Title: Felis catus GPX1, Glutathione peroxidase

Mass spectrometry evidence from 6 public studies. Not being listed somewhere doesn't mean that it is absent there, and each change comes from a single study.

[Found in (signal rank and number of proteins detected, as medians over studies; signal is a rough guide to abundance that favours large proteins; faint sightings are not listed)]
blood serum	rank 320 of 1600 (1 study)
oocytes	rank 620 of 3200 (1 study)
heart	rank 290 of 530 (1 study)
brain	rank 540 of 1300 (1 study)
renal medulla	rank 740 of 2400 (1 study)
connective tissue	rank 670 of 1800 (1 study)
renal cortex	rank 830 of 2600 (1 study)
skeletal muscle	rank 1200 of 2100 (1 study)